# Bile acids in mouse stool after cefoperazone versus vehicle

Stool was collected from mice treated with the antibiotic cefoperazone or with vehicle, and bile acids were quantified by targeted LC-MS/MS. Faecal bile acids are normally dominated by bacterially modified forms, because the colonic microbiota deconjugates bile acids and converts primary into secondary bile acids.

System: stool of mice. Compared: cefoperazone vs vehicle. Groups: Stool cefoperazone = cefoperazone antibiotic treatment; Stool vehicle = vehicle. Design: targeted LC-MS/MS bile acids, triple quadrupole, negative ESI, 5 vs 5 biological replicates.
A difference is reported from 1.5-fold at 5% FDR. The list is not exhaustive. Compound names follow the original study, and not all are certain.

Of 18 compounds tested, 2 were higher and 8 lower in “Stool cefoperazone” than in “Stool vehicle”.

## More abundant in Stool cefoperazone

| compound | factor | consistent replicates |
| --- | --- | --- |
| Taurocholic acid | 14× | 5/5 |
| Taurochenodeoxycholic acid | 3× | 5/5 |

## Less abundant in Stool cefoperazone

| name | factor | consistent replicates |
| --- | --- | --- |
| Hyodeoxycholic acid | 1300× | 2/2 |
| beta-Muricholic acid | 240× | 5/5 |
| alpha-Muricholic acid | 97× | 4/4 |
| Lithocholic acid | 68× | 5/5 |
| Hyocholic acid | 23× | 5/5 |
| Taurodeoxycholic acid | 14× | 5/5 |

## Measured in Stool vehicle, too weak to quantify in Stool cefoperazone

| compound | replicates detected |
| --- | --- |
| Omega-muricholic acid | 4/5 |
| Deoxycholic acid | 4/5 |

Secondary bile acids collapse: hyodeoxycholic acid is over a thousand-fold lower, and omega-muricholic and deoxycholic acid were not detected after treatment. Taurocholic acid, which gut bacteria normally deconjugate, is about 14-fold higher.